## Sepiapterin reductase (SPR), Bos taurus

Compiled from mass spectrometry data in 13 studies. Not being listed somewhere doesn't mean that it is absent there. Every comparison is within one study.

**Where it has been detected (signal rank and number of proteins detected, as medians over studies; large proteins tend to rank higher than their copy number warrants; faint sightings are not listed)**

  submandibular gland; rank 560 of 3100 (1 study)
  kidney; rank 1200 of 5200 (1 study)
  vitreous humor; rank 590 of 1200 (1 study)
  testis; rank 1800 of 4400 (1 study)
  corpus luteum; rank 1200 of 1700 (1 study)
  cumulus cells; rank 1400 of 2100 (1 study)
  anterior pituitary; rank 1900 of 3800 (1 study)
  rumen epithelium; rank 1800 of 3000 (1 study)
  MDBK cells; rank 1900 of 3100 (1 study)
  MDBK cells (Bos taurus with Caprine alphaherpesvirus 1); rank 2000 of 3100 (1 study)
  granulosa cells; rank 2300 of 4100 (1 study)
  arcuate nucleus; rank 2600 of 4300 (1 study)

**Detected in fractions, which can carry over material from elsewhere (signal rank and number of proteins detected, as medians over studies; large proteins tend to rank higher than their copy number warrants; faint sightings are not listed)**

  lens cortex, insoluble fraction; rank 240 of 800 (1 study)
  heart, mitochondria; rank 910 of 3500 (1 study)

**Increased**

  pregnancy month >7 vs month 1-2, in corpus luteum of German Fleckvieh dairy cows: 1.8× (n=8)

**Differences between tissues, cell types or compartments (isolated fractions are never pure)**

  outer cortex region 1 vs outer cortex region 2, in insoluble fraction of lens cortex fiber cells from bovine lenses: 1.6× lower (n=4)